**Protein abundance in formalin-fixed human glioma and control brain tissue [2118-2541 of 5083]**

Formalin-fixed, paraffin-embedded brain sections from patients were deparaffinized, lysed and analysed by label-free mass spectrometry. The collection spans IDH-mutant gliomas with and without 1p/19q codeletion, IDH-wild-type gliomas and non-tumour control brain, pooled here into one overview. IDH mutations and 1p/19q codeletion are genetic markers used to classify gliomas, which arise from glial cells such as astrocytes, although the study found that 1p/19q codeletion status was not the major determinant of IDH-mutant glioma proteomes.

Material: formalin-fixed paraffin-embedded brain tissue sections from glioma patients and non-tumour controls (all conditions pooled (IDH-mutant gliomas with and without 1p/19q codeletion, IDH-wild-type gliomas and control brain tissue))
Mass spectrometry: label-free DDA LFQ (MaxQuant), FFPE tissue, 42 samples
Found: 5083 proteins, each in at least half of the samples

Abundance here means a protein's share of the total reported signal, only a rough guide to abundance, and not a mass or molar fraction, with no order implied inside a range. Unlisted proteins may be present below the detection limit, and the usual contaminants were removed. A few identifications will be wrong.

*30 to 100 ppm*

| gene name | accession | description |
| --- | --- | --- |
| AARSD1 | Q9BTE6 | Alanyl-tRNA editing protein Aarsd1 |
| ABCB7 | O75027 | Iron-sulfur clusters transporter ABCB7, mitochondrial |
| ABCF1 | Q8NE71 | ATP-binding cassette sub-family F member 1 |
| ABHD16A | O95870 | Phosphatidylserine lipase ABHD16A |
| ACAD8 | Q9UKU7 | Isobutyryl-CoA dehydrogenase, mitochondrial |
| ACADSB | P45954 | Short/branched chain specific acyl-CoA dehydrogenase, mitochondrial |
| ACAN | P16112 | Aggrecan core protein |
| ACBD5 | Q5T8D3 | Acyl-CoA-binding domain-containing protein 5 |
| ACSBG1 | Q96GR2 | Long-chain-fatty-acid--CoA ligase ACSBG1 |
| ACSF2 | Q96CM8 | Medium-chain acyl-CoA ligase ACSF2, mitochondrial |
| ACSL1 | P33121 | Long-chain-fatty-acid--CoA ligase 1 |
| ACSS3 | Q9H6R3 | Acyl-CoA synthetase short-chain family member 3, mitochondrial |
| ACTR10 | Q9NZ32 | Actin-related protein 10 |
| ACTR3B | Q9P1U1 | Actin-related protein 3B |
| ADAM22 | Q9P0K1 | Disintegrin and metalloproteinase domain-containing protein 22 |
| ADAP1 | O75689 | Arf-GAP with dual PH domain-containing protein 1 |
| ADGRG1 | Q9Y653 | Adhesion G-protein coupled receptor G1 |
| ADPRS | Q9NX46 | ADP-ribosylhydrolase ARH3 |
| ADSL | P30566 | Adenylosuccinate lyase |
| AGAP2 | Q99490 | Arf-GAP with GTPase, ANK repeat and PH domain-containing protein 2 |
| AGFG1 | P52594 | Arf-GAP domain and FG repeat-containing protein 1 |
| AGPS | O00116 | Alkyldihydroxyacetonephosphate synthase, peroxisomal |
| AIMP2 | Q13155 | Aminoacyl tRNA synthase complex-interacting multifunctional protein 2 |
| AIP | O00170 | AH receptor-interacting protein |
| ANP32B | Q92688 | Acidic leucine-rich nuclear phosphoprotein 32 family member B |
| AP3S1 | Q92572 | AP-3 complex subunit sigma-1 |
| APCS | P02743 | Serum amyloid P-component |
| AQP1 | P29972 | Aquaporin-1 |
| ARF6 | P62330 | ADP-ribosylation factor 6 |
| ARFGAP1 | Q8N6T3 | ADP-ribosylation factor GTPase-activating protein 1 |
| ARFGAP2 | Q8N6H7 | ADP-ribosylation factor GTPase-activating protein 2 |
| ARHGAP5 | Q13017 | Rho GTPase-activating protein 5 |
| ARPC1B | O15143 | Actin-related protein 2/3 complex subunit 1B |
| ASAP1 | Q9ULH1 | Arf-GAP with SH3 domain, ANK repeat and PH domain-containing protein 1 |
| ASL | P04424 | Argininosuccinate lyase |
| ASPH | Q12797 | Aspartyl/asparaginyl beta-hydroxylase |
| ATG3 | Q9NT62 | Ubiquitin-like-conjugating enzyme ATG3 |
| ATOX1 | O00244 | Copper transport protein ATOX1 |
| ATP5MK | Q96IX5 | ATP synthase F(0) complex subunit k, mitochondrial |
| AVL9 | Q8NBF6 | Late secretory pathway protein AVL9 homolog |
| AZGP1 | P25311 | Zinc-alpha-2-glycoprotein |
| B4DLN1 | B4DLN1 | Mitochondrial dicarboxylate carrier |
| BCLAF1 | Q9NYF8 | Bcl-2-associated transcription factor 1 |
| BDH1 | Q02338 | D-beta-hydroxybutyrate dehydrogenase, mitochondrial |
| BID | P55957 | BH3-interacting domain death agonist |
| BOLA2 | Q9H3K6 | BolA-like protein 2 |
| BPHL | Q86WA6 | Serine hydrolase BPHL |
| BRSK1 | Q8TDC3 | Serine/threonine-protein kinase BRSK1 |
| BTBD17 | A6NE02 | BTB/POZ domain-containing protein 17 |
| BUB3 | O43684 | Mitotic checkpoint protein BUB3 |
| CA4 | P22748 | Carbonic anhydrase 4 |
| CACNB3 | P54284 | Voltage-dependent L-type calcium channel subunit beta-3 |
| CAMK1 | Q14012 | Calcium/calmodulin-dependent protein kinase type 1 |
| CAMK4 | Q16566 | Calcium/calmodulin-dependent protein kinase type IV |
| CAMKK1 | Q8N5S9 | Calcium/calmodulin-dependent protein kinase kinase 1 |
| CAMSAP2 | Q08AD1 | Calmodulin-regulated spectrin-associated protein 2 |
| CAMSAP3 | Q9P1Y5 | Calmodulin-regulated spectrin-associated protein 3 |
| CAPS | Q13938 | Calcyphosin |
| CARHSP1 | Q9Y2V2 | Calcium-regulated heat-stable protein 1 |
| CARM1 | Q86X55 | Histone-arginine methyltransferase CARM1 |
| CAST | P20810 | Calpastatin |
| CBX3 | Q13185 | Chromobox protein homolog 3 |
| CC2D1A | Q6P1N0 | Coiled-coil and C2 domain-containing protein 1A |
| CCAR1 | Q8IX12 | Cell division cycle and apoptosis regulator protein 1 |
| CCDC124 | Q96CT7 | Coiled-coil domain-containing protein 124 |
| CCDC22 | O60826 | Coiled-coil domain-containing protein 22 |
| CCDC47 | Q96A33 | PAT complex subunit CCDC47 |
| CCDC88A | Q3V6T2 | Girdin |
| CCDC90B | Q9GZT6 | Coiled-coil domain-containing protein 90B, mitochondrial |
| CCDC93 | Q567U6 | Coiled-coil domain-containing protein 93 |
| CD200 | P41217 | OX-2 membrane glycoprotein |
| CDC42EP1 | Q00587 | Cdc42 effector protein 1 |
| CELF2 | O95319 | CUGBP Elav-like family member 2 |
| CHGB | P05060 | Secretogranin-1 |
| CHID1 | Q9BWS9 | Chitinase domain-containing protein 1 |
| CHMP2A | O43633 | Charged multivesicular body protein 2a |
| CHMP6 | Q96FZ7 | Charged multivesicular body protein 6 |
| CHORDC1 | Q9UHD1 | Cysteine and histidine-rich domain-containing protein 1 |
| CISD2 | Q8N5K1 | CDGSH iron-sulfur domain-containing protein 2 |
| CLIP1 | P30622 | CAP-Gly domain-containing linker protein 1 |
| CLPB | Q9H078 | Mitochondrial disaggregase |
| CLPTM1 | O96005 | Putative lipid scramblase CLPTM1 |
| CLSTN1 | O94985 | Calsyntenin-1 |
| CNPY2 | F8VXJ7 | Canopy FGF signaling regulator 2 |
| CNTFR | P26992 | Ciliary neurotrophic factor receptor subunit alpha |
| COA3 | Q9Y2R0 | Cytochrome c oxidase assembly factor 3 homolog, mitochondrial |
| COL4A1 | P02462 | Collagen alpha-1(IV) chain |
| COMMD9 | Q9P000 | COMM domain-containing protein 9 |
| COPS7B | Q9H9Q2 | COP9 signalosome complex subunit 7b |
| COQ6 | Q9Y2Z9 | Ubiquinone biosynthesis monooxygenase COQ6, mitochondrial |
| COX7A2L | O14548 | Cytochrome c oxidase subunit 7A2-like, mitochondrial |
| CPLX1 | O14810 | Complexin-1 |
| CPNE2 | Q96FN4 | Copine-2 |
| CPPED1 | Q9BRF8 | Serine/threonine-protein phosphatase CPPED1 |
| CPSF6 | Q16630 | Cleavage and polyadenylation specificity factor subunit 6 |
| CPSF7 | Q8N684 | Cleavage and polyadenylation specificity factor subunit 7 |
| CRACDL | Q6NV74 | CRACD-like protein |
| CRTAC1 | Q9NQ79 | Cartilage acidic protein 1 |
| CSK | P41240 | Tyrosine-protein kinase CSK |
| CSNK2A2 | P19784 | Casein kinase II subunit alpha' |
| CSRP2 | Q16527 | Cysteine and glycine-rich protein 2 |
| CYB5A | P00167 | Cytochrome b5 |
| DCPS | Q96C86 | m7GpppX diphosphatase |
| DDR1 | Q08345 | Epithelial discoidin domain-containing receptor 1 |
| DDX23 | Q9BUQ8 | Probable ATP-dependent RNA helicase DDX23 |
| DDX42 | Q86XP3 | ATP-dependent RNA helicase DDX42 |
| DDX46 | Q7L014 | Probable ATP-dependent RNA helicase DDX46 |
| DES | P17661 | Desmin |
| DFFA | O00273 | DNA fragmentation factor subunit alpha |
| DIRAS2 | Q96HU8 | GTP-binding protein Di-Ras2 |
| DNAJB4 | Q9UDY4 | DnaJ homolog subfamily B member 4 |
| DPM1 | O60762 | Dolichol-phosphate mannosyltransferase subunit 1 |
| DPP7 | Q9UHL4 | Dipeptidyl peptidase 2 |
| DYNLT1 | P63172 | Dynein light chain Tctex-type 1 |
| EEF1E1 | O43324 | Eukaryotic translation elongation factor 1 epsilon-1 |
| EEFSEC | P57772 | Selenocysteine-specific elongation factor |
| EHD2 | Q9NZN4 | EH domain-containing protein 2 |
| EHD4 | Q9H223 | EH domain-containing protein 4 |
| EIF1AY | O14602 | Eukaryotic translation initiation factor 1A, Y-chromosomal |
| EIF2B3 | Q9NR50 | Translation initiation factor eIF2B subunit gamma |
| EIF3H | O15372 | Eukaryotic translation initiation factor 3 subunit H |
| EIF3M | Q7L2H7 | Eukaryotic translation initiation factor 3 subunit M |
| EIF6 | P56537 | Eukaryotic translation initiation factor 6 |
| ELMO2 | Q96JJ3 | Engulfment and cell motility protein 2 |
| EML3 | Q32P44 | Echinoderm microtubule-associated protein-like 3 |
| EPM2AIP1 | Q7L775 | EPM2A-interacting protein 1 |
| EPS15 | P42566 | Epidermal growth factor receptor substrate 15 |
| ERMP1 | Q7Z2K6 | Endoplasmic reticulum metallopeptidase 1 |
| EXOC1 | Q9NV70 | Exocyst complex component 1 |
| EXOC5 | O00471 | Exocyst complex component 5 |
| EXOC6B | Q9Y2D4 | Exocyst complex component 6B |
| EXOC8 | Q8IYI6 | Exocyst complex component 8 |
| FAM169A | Q9Y6X4 | Soluble lamin-associated protein of 75 kDa |
| FAM81A | Q8TBF8 | Protein FAM81A |
| FAM98B | Q52LJ0 | Protein FAM98B |
| FBLL1 | A6NHQ2 | RNA 2'-O-methyltransferase FBLL1 |
| FERMT3 | Q86UX7 | Fermitin family homolog 3 |
| FGF1 | P05230 | Fibroblast growth factor 1 |
| FLII | Q13045 | Protein flightless-1 homolog |
| FMN2 | Q9NZ56 | Formin-2 |
| FNTA | P49354 | Protein farnesyltransferase/geranylgeranyltransferase type-1 subunit alpha |
| FSD1L | Q9BXM9 | FSD1-like protein |
| GABARAPL1 | Q9H0R8 | Gamma-aminobutyric acid receptor-associated protein-like 1 |
| GABRB2 | P47870 | Gamma-aminobutyric acid receptor subunit beta-2 |
| GAK | O14976 | Cyclin-G-associated kinase |
| GEMIN5 | Q8TEQ6 | Gem-associated protein 5 |
| GFPT1 | Q06210 | Glutamine--fructose-6-phosphate aminotransferase [isomerizing] 1 |
| GFUS | Q13630 | GDP-L-fucose synthase |
| GGA1 | Q9UJY5 | ADP-ribosylation factor-binding protein GGA1 |
| GGCT | O75223 | Gamma-glutamylcyclotransferase |
| GGH | Q92820 | Gamma-glutamyl hydrolase |
| GGT5 | P36269 | Glutathione hydrolase 5 proenzyme |
| GGT7 | Q9UJ14 | Glutathione hydrolase 7 |
| GLDC | P23378 | Glycine dehydrogenase (decarboxylating), mitochondrial |
| GLRX | P35754 | Glutaredoxin-1 |
| GMPPB | Q9Y5P6 | Mannose-1-phosphate guanylyltransferase catalytic subunit beta |
| GNB4 | Q9HAV0 | Guanine nucleotide-binding protein subunit beta-4 |
| GORASP2 | Q9H8Y8 | Golgi reassembly-stacking protein 2 |
| GRIA3 | P42263 | Glutamate receptor 3 |
| GRM3 | Q14832 | Metabotropic glutamate receptor 3 |
| GRM5 | P41594 | Metabotropic glutamate receptor 5 |
| GRPEL1 | Q9HAV7 | GrpE protein homolog 1, mitochondrial |
| GSK3A | P49840 | Glycogen synthase kinase-3 alpha |
| GSTT1 | P30711 | Glutathione S-transferase theta-1 |
| GTPBP1 | O00178 | GTP-binding protein 1 |
| GUCY1B1 | Q02153 | Guanylate cyclase soluble subunit beta-1 |
| H3BN98 | H3BN98 | 40S ribosomal protein S15a |
| HDAC2 | Q92769 | Histone deacetylase 2 |
| HDGFL3 | Q9Y3E1 | Hepatoma-derived growth factor-related protein 3 |
| HDHD3 | Q9BSH5 | Haloacid dehalogenase-like hydrolase domain-containing protein 3 |
| HDHD5 | Q9BXW7 | Haloacid dehalogenase-like hydrolase domain-containing 5 |
| HMGA1 | P17096 | High mobility group protein HMG-I/HMG-Y |
| HMGCS1 | Q01581 | Hydroxymethylglutaryl-CoA synthase, cytoplasmic |
| HMGN4 | O00479 | High mobility group nucleosome-binding domain-containing protein 4 |
| HNRNPLL | Q8WVV9 | Heterogeneous nuclear ribonucleoprotein L-like |
| HPCAL1 | P37235 | Hippocalcin-like protein 1 |
| HRG | P04196 | Histidine-rich glycoprotein |
| HSBP1 | O75506 | Heat shock factor-binding protein 1 |
| HSD17B8 | Q92506 | (3R)-3-hydroxyacyl-CoA dehydrogenase |
| HSPB8 | Q9UJY1 | Heat shock protein beta-8 |
| HTRA2 | O43464 | Serine protease HTRA2, mitochondrial |
| IAH1 | Q2TAA2 | Isoamyl acetate-hydrolyzing esterase 1 homolog |
| IFIT1 | P09914 | Antiviral innate immune response effector IFIT1 |
| IGLV3-21 | P80748 | Immunoglobulin lambda variable 3-21 |
| IGSF1 | Q8N6C5 | Immunoglobulin superfamily member 1 |
| INPP5D | Q92835 | Phosphatidylinositol 3,4,5-trisphosphate 5-phosphatase 1 |
| IQSEC2 | Q5JU85 | IQ motif and SEC7 domain-containing protein 2 |
| ITGA2 | P17301 | Integrin alpha-2 |
| ITGB4 | P16144 | Integrin beta-4 |
| ITGB8 | P26012 | Integrin beta-8 |
| JAM3 | Q9BX67 | Junctional adhesion molecule C |
| KIF3A | Q9Y496 | Kinesin-like protein KIF3A |
| KIF3B | O15066 | Kinesin-like protein KIF3B |
| KIFBP | Q96EK5 | KIF-binding protein |
| KLC2 | Q9H0B6 | Kinesin light chain 2 |
| KPNA1 | P52294 | Importin subunit alpha-5 |
| KYAT1 | Q16773 | Kynurenine--oxoglutarate transaminase 1 |
| LAMTOR3 | Q9UHA4 | Ragulator complex protein LAMTOR3 |
| LAMTOR5 | O43504 | Ragulator complex protein LAMTOR5 |
| LGI1 | O95970 | Leucine-rich glioma-inactivated protein 1 |
| LINGO1 | Q96FE5 | Leucine-rich repeat and immunoglobulin-like domain-containing nogo receptor-interacting protein 1 |
| LMAN1 | P49257 | Protein ERGIC-53 |
| LPCAT1 | Q8NF37 | Lysophosphatidylcholine acyltransferase 1 |
| LPP | Q93052 | Lipoma-preferred partner |
| LRIG1 | Q96JA1 | Leucine-rich repeats and immunoglobulin-like domains protein 1 |
| LRRC4B | Q9NT99 | Leucine-rich repeat-containing protein 4B |
| LRRC57 | Q8N9N7 | Leucine-rich repeat-containing protein 57 |
| LRSAM1 | Q6UWE0 | E3 ubiquitin-protein ligase LRSAM1 |
| LSM2 | Q9Y333 | U6 snRNA-associated Sm-like protein LSm2 |
| LSM6 | P62312 | U6 snRNA-associated Sm-like protein LSm6 |
| LSS | P48449 | Lanosterol synthase |
| LTF | P02788 | Lactotransferrin |
| LYPLA1 | O75608 | Acyl-protein thioesterase 1 |
| LYPLA2 | O95372 | Acyl-protein thioesterase 2 |
| MAGI2 | Q86UL8 | Membrane-associated guanylate kinase, WW and PDZ domain-containing protein 2 |
| MAP4K4 | O95819 | Mitogen-activated protein kinase kinase kinase kinase 4 |
| MAVS | Q7Z434 | Mitochondrial antiviral-signaling protein |
| MBOAT7 | Q96N66 | Membrane-bound acylglycerophosphatidylinositol O-acyltransferase MBOAT7 |
| MCAM | P43121 | Cell surface glycoprotein MUC18 |
| MCU | Q8NE86 | Calcium uniporter protein, mitochondrial |
| METAP2 | P50579 | Methionine aminopeptidase 2 |
| MICAL3 | Q7RTP6 | [F-actin]-monooxygenase MICAL3 |
| MNDA | P41218 | Myeloid cell nuclear differentiation antigen |
| MON2 | Q7Z3U7 | Protein MON2 homolog |
| MRI1 | Q9BV20 | Methylthioribose-1-phosphate isomerase |
| MT-CO1 | P00395 | Cytochrome c oxidase subunit 1 |
| MT-CO3 | P00414 | Cytochrome c oxidase subunit 3 |
| MTA2 | O94776 | Metastasis-associated protein MTA2 |
| MTARC2 | Q969Z3 | Mitochondrial amidoxime reducing component 2 |
| MTM1 | Q13496 | Myotubularin |
| MTR | Q99707 | Methionine synthase |
| MYG1 | Q9HB07 | MYG1 exonuclease |
| NAPRT | Q6XQN6 | Nicotinate phosphoribosyltransferase |
| NASP | P49321 | Nuclear autoantigenic sperm protein |
| NAV1 | Q8NEY1 | Neuron navigator 1 |
| NCLN | Q969V3 | BOS complex subunit NCLN |
| NDUFA11 | Q86Y39 | NADH dehydrogenase [ubiquinone] 1 alpha subcomplex subunit 11 |
| NDUFB6 | O95139 | NADH dehydrogenase [ubiquinone] 1 beta subcomplex subunit 6 |
| NDUFB8 | O95169 | NADH dehydrogenase [ubiquinone] 1 beta subcomplex subunit 8, mitochondrial |
| NDUFS6 | O75380 | NADH dehydrogenase [ubiquinone] iron-sulfur protein 6, mitochondrial |
| NECTIN1 | Q15223 | Nectin-1 |
| NFKB1 | P19838 | Nuclear factor NF-kappa-B p105 subunit |
| NHLRC2 | Q8NBF2 | NHL repeat-containing protein 2 |
| NIBAN2 | Q96TA1 | Protein Niban 2 |
| NLGN2 | Q8NFZ4 | Neuroligin-2 |
| NLN | Q9BYT8 | Neurolysin, mitochondrial |
| NQO1 | P15559 | NAD(P)H dehydrogenase [quinone] 1 |
| NRBP2 | Q9NSY0 | Nuclear receptor-binding protein 2 |
| NTPCR | Q9BSD7 | Cancer-related nucleoside-triphosphatase |
| NUDCD3 | Q8IVD9 | NudC domain-containing protein 3 |
| NUMBL | Q9Y6R0 | Numb-like protein |
| NUP188 | Q5SRE5 | Nucleoporin NUP188 |
| NUP210 | Q8TEM1 | Nuclear pore membrane glycoprotein 210 |
| NUP214 | P35658 | Nuclear pore complex protein Nup214 |
| OPTN | Q96CV9 | Optineurin |
| ORM2 | P19652 | Alpha-1-acid glycoprotein 2 |
| OSBPL8 | Q9BZF1 | Oxysterol-binding protein-related protein 8 |
| OXLD1 | Q5BKU9 | Oxidoreductase-like domain-containing protein 1 |
| PABPC4 | Q13310 | Polyadenylate-binding protein 4 |
| PALLD | Q8WX93 | Palladin |
| PARVA | Q9NVD7 | Alpha-parvin |
| PCBD1 | P61457 | Pterin-4-alpha-carbinolamine dehydratase |
| PDCD10 | Q9BUL8 | Programmed cell death protein 10 |
| PDE12 | Q6L8Q7 | 2',5'-phosphodiesterase 12 |
| PDE1A | P54750 | Dual specificity calcium/calmodulin-dependent 3',5'-cyclic nucleotide phosphodiesterase 1A |
| PDPK1/PDPK2P | O15530 | 3-phosphoinositide-dependent protein kinase 1 |
| PDS5B | Q9NTI5 | Sister chromatid cohesion protein PDS5 homolog B |
| PELP1 | Q8IZL8 | Proline-, glutamic acid- and leucine-rich protein 1 |
| PFDN1 | O60925 | Prefoldin subunit 1 |
| PFDN5 | Q99471 | Prefoldin subunit 5 |
| PHACTR1 | Q9C0D0 | Phosphatase and actin regulator 1 |
| PHKB | Q93100 | Phosphorylase b kinase regulatory subunit beta |
| PHLDB1 | Q86UU1 | Pleckstrin homology-like domain family B member 1 |
| PITPNB | P48739 | Phosphatidylinositol transfer protein beta isoform |
| PLD3 | Q8IV08 | 5'-3' exonuclease PLD3 |
| PLLP | Q9Y342 | Plasmolipin |
| PLPP3 | O14495 | Phospholipid phosphatase 3 |
| PML | P29590 | Protein PML |
| PNN | Q9H307 | Pinin |
| PNPLA6 | Q8IY17 | Patatin-like phospholipase domain-containing protein 6 |
| PNPLA8 | Q9NP80 | Calcium-independent phospholipase A2-gamma |
| POLR2A | P24928 | DNA-directed RNA polymerase II subunit RPB1 |
| POLR2B | P30876 | DNA-directed RNA polymerase II subunit RPB2 |
| PPFIA1 | Q13136 | Liprin-alpha-1 |
| PPIL1 | Q9Y3C6 | Peptidyl-prolyl cis-trans isomerase-like 1 |
| PPIL3 | Q9H2H8 | Peptidyl-prolyl cis-trans isomerase-like 3 |
| PPP1R2/PPP1R2B | P41236 | Protein phosphatase inhibitor 2 |
| PRPF40A | O75400 | Pre-mRNA-processing factor 40 homolog A |
| PRPSAP1 | Q14558 | Phosphoribosyl pyrophosphate synthase-associated protein 1 |
| PRXL2B | Q8TBF2 | Prostamide/prostaglandin F synthase |
| PSMB8 | P28062 | Proteasome subunit beta type-8 |
| PSMD9 | O00233 | 26S proteasome non-ATPase regulatory subunit 9 |
| PSMF1 | Q92530 | Proteasome inhibitor PI31 subunit |
| PTBP2 | Q9UKA9 | Polypyrimidine tract-binding protein 2 |
| PTGFRN | Q9P2B2 | Prostaglandin F2 receptor negative regulator |
| PTK2 | Q05397 | Focal adhesion kinase 1 |
| PTMS | P20962 | Parathymosin |
| PTPRN | Q16849 | Receptor-type tyrosine-protein phosphatase-like N |
| PTRHD1 | Q6GMV3 | Putative peptidyl-tRNA hydrolase PTRHD1 |
| PURB | Q96QR8 | Transcriptional regulator protein Pur-beta |
| RAB12 | Q6IQ22 | Ras-related protein Rab-12 |
| RAB31 | Q13636 | Ras-related protein Rab-31 |
| RAB39B | Q96DA2 | Ras-related protein Rab-39B |
| RAD23A | P54725 | UV excision repair protein RAD23 homolog A |
| RALGAPB | Q86X10 | Ral GTPase-activating protein subunit beta |
| RANBP3 | Q9H6Z4 | Ran-binding protein 3 |
| RAP2B | P61225 | Ras-related protein Rap-2b |
| RASAL1 | O95294 | RasGAP-activating-like protein 1 |
| RBBP4 | Q09028 | Histone-binding protein RBBP4 |
| RBM25 | P49756 | RNA-binding protein 25 |
| RBM3 | P98179 | RNA-binding protein 3 |
| RCC2 | Q9P258 | Protein RCC2 |
| RECQL | P46063 | ATP-dependent DNA helicase Q1 |
| RFTN2 | Q52LD8 | Raftlin-2 |
| ROGDI | Q9GZN7 | Protein rogdi homolog |
| RPA2 | P15927 | Replication protein A 32 kDa subunit |
| RPA3 | P35244 | Replication protein A 14 kDa subunit |
| RPL30 | P62888 | Large ribosomal subunit protein eL30 |
| RRAGA/RRAGB | Q7L523 | Ras-related GTP-binding protein A |
| RSL1D1 | O76021 | Ribosomal L1 domain-containing protein 1 |
| S100A16 | Q96FQ6 | Protein S100-A16 |
| S100A4 | P26447 | Protein S100-A4 |
| SAFB | Q15424 | Scaffold attachment factor B1 |
| SAR1B | Q9Y6B6 | Small COPII coat GTPase SAR1B |
| SARM1 | Q6SZW1 | NAD(+) hydrolase SARM1 |
| SCG3 | Q8WXD2 | Secretogranin-3 |
| SCIN | Q9Y6U3 | Scinderin |
| SEC13 | P55735 | Protein SEC13 homolog |
| SEC23B | Q15437 | Protein transport protein Sec23B |
| SEC24B | O95487 | Protein transport protein Sec24B |
| SERPIND1 | P05546 | Heparin cofactor 2 |
| SERPINF1 | P36955 | Pigment epithelium-derived factor |
| SF3A3 | Q12874 | Splicing factor 3A subunit 3 |
| SH3D19 | Q5HYK7 | SH3 domain-containing protein 19 |
| SH3PXD2B | A1X283 | SH3 and PX domain-containing protein 2B |
| SHPK | Q9UHJ6 | Sedoheptulokinase |
| SKIC8 | Q9GZS3 | Superkiller complex protein 8 |
| SLC30A9 | Q6PML9 | Proton-coupled zinc antiporter SLC30A9, mitochondrial |
| SLC32A1 | Q9H598 | Vesicular inhibitory amino acid transporter |
| SLC6A1 | P30531 | Sodium- and chloride-dependent GABA transporter 1 |
| SMAP1 | Q8IYB5 | Stromal membrane-associated protein 1 |
| SMOC1 | Q9H4F8 | SPARC-related modular calcium-binding protein 1 |
| SMS | P52788 | Spermine synthase |
| SNAP23 | O00161 | Synaptosomal-associated protein 23 |
| SNRPE | P62304 | Small nuclear ribonucleoprotein E |
| SNRPF | P62306 | Small nuclear ribonucleoprotein F |
| SNX18 | Q96RF0 | Sorting nexin-18 |
| SNX4 | O95219 | Sorting nexin-4 |
| SORT1 | Q99523 | Sortilin |
| SPCS2 | Q15005 | Signal peptidase complex subunit 2 |
| SPECC1 | Q5M775 | Cytospin-B |
| SPR | P35270 | Sepiapterin reductase |
| SRGAP2 | O75044 | SLIT-ROBO Rho GTPase-activating protein 2 |
| SRP54 | P61011 | Signal recognition particle subunit SRP54 |
| SRP9 | P49458 | Signal recognition particle 9 kDa protein |
| SRPK2 | P78362 | SRSF protein kinase 2 |
| SRPRB | Q9Y5M8 | Signal recognition particle receptor subunit beta |
| SRR | Q9GZT4 | Serine racemase |
| SRSF10 | O75494 | Serine/arginine-rich splicing factor 10 |
| SRSF9 | Q13242 | Serine/arginine-rich splicing factor 9 |
| SSR4 | P51571 | Translocon-associated protein subunit delta |
| STAMBP | O95630 | STAM-binding protein |
| STAU1 | O95793 | Double-stranded RNA-binding protein Staufen homolog 1 |
| STIM1 | Q13586 | Stromal interaction molecule 1 |
| STK32C | Q86UX6 | Serine/threonine-protein kinase 32C |
| STT3A | P46977 | Dolichyl-diphosphooligosaccharide--protein glycosyltransferase subunit STT3A |
| SUPT16H | Q9Y5B9 | FACT complex subunit SPT16 |
| SURF4 | O15260 | Surfeit locus protein 4 |
| SYNE2 | Q8WXH0 | Nesprin-2 |
| TBC1D15 | Q8TC07 | TBC1 domain family member 15 |
| TBCE | Q15813 | Tubulin-specific chaperone E |
| TCERG1 | O14776 | Transcription elongation regulator 1 |
| THNSL1 | Q8IYQ7 | Threonine synthase-like 1 |
| TIAL1 | Q01085 | Nucleolysin TIAR |
| TIMM13 | Q9Y5L4 | Mitochondrial import inner membrane translocase subunit Tim13 |
| TIMM50 | Q3ZCQ8 | Mitochondrial import inner membrane translocase subunit TIM50 |
| TINAGL1 | Q9GZM7 | Tubulointerstitial nephritis antigen-like |
| TMED2 | Q15363 | Transmembrane emp24 domain-containing protein 2 |
| TMED7/TICAM2 | Q9Y3B3 | Transmembrane emp24 domain-containing protein 7 |
| TMED9 | Q9BVK6 | Transmembrane emp24 domain-containing protein 9 |
| TMEM205 | Q6UW68 | Transmembrane protein 205 |
| TMLHE | Q9NVH6 | Trimethyllysine dioxygenase, mitochondrial |
| TNIK | Q9UKE5 | TRAF2 and NCK-interacting protein kinase |
| TNS1 | Q9HBL0 | Tensin-1 |
| TNS3 | Q68CZ2 | Tensin-3 |
| TOMM20 | Q15388 | Mitochondrial import receptor subunit TOM20 homolog |
| TOMM22 | Q9NS69 | Mitochondrial import receptor subunit TOM22 homolog |
| TRAPPC3 | O43617 | Trafficking protein particle complex subunit 3 |
| TRIM3 | O75382 | Tripartite motif-containing protein 3 |
| TRIM47 | Q96LD4 | E3 ubiquitin-protein ligase TRIM47 |
| TSC22D1 | Q15714 | TSC22 domain family protein 1 |
| TSPO | P30536 | Translocator protein |
| TUBB8/TUBB8B | Q3ZCM7 | Tubulin beta-8 chain |
| TUBG1/TUBG2 | P23258 | Tubulin gamma-1 chain |
| TXNRD2 | Q9NNW7 | Thioredoxin reductase 2, mitochondrial |
| U2SURP | O15042 | U2 snRNP-associated SURP motif-containing protein |
| UBA3 | Q8TBC4 | NEDD8-activating enzyme E1 catalytic subunit |
| UBA5 | Q9GZZ9 | Ubiquitin-like modifier-activating enzyme 5 |
| UBE2D3/UBE2D2 | P61077 | Ubiquitin-conjugating enzyme E2 D3 |
| UBE2K | P61086 | Ubiquitin-conjugating enzyme E2 K |
| UBQLN1 | Q9UMX0 | Ubiquilin-1 |
| UCHL5 | Q9Y5K5 | Ubiquitin carboxyl-terminal hydrolase isozyme L5 |
| UFC1 | Q9Y3C8 | Ubiquitin-fold modifier-conjugating enzyme 1 |
| UGT8 | Q16880 | 2-hydroxyacylsphingosine 1-beta-galactosyltransferase |
| UMPS | P11172 | Uridine 5'-monophosphate synthase |
| UQCR10 | Q9UDW1 | Cytochrome b-c1 complex subunit 9 |
| UQCRH/UQCRHL | P07919 | Cytochrome b-c1 complex subunit 6, mitochondrial |
| USP47 | Q96K76 | Ubiquitin carboxyl-terminal hydrolase 47 |
| VAMP3 | Q15836 | Vesicle-associated membrane protein 3 |
| VCPIP1 | Q96JH7 | Deubiquitinating protein VCPIP1 |
| VPS13A | Q96RL7 | Intermembrane lipid transfer protein VPS13A |
| VPS13D | Q5THJ4 | Intermembrane lipid transfer protein VPS13D |
| VPS16 | Q9H269 | Vacuolar protein sorting-associated protein 16 homolog |
| VPS35L | Q7Z3J2 | VPS35 endosomal protein-sorting factor-like |
| VPS50 | Q96JG6 | Syndetin |
| VPS53 | Q5VIR6 | Vacuolar protein sorting-associated protein 53 homolog |
| WASF2 | Q9Y6W5 | Actin-binding protein WASF2 |
| WASF3 | Q9UPY6 | Actin-binding protein WASF3 |
| WASHC2A/WASHC2C | Q641Q2 | WASH complex subunit 2A |
| WDR13 | Q9H1Z4 | WD repeat-containing protein 13 |
| WDR18 | Q9BV38 | WD repeat-containing protein 18 |
| WDR48 | Q8TAF3 | WD repeat-containing protein 48 |
| WFS1 | O76024 | Wolframin |
| ZNF512 | Q96ME7 | Zinc finger protein 512 |